Title: NP_001177126.1 NADH dehydrogenase in Sus scrofa

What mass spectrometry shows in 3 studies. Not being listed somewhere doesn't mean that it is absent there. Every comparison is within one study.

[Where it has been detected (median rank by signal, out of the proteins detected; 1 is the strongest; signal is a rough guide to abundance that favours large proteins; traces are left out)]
heart  rank 190 of 1300 (2 studies, 160 to 220)
skeletal muscle (upper arm)  rank 240 of 1600 (1 study)
skeletal muscle (thigh)  rank 260 of 1700 (1 study)
skeletal muscle  rank 280 of 1800 (2 studies, 260 to 310)
biceps femoris muscle  rank 240 of 910 (1 study)
triceps brachii muscle  rank 260 of 950 (1 study)
muscle satellite cells  rank 1100 of 2700 (1 study)

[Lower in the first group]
DMD exon 52 deletion vs wild type, younger than 1 week — skeletal muscle of domestic pigs — 1.7-fold (n=4)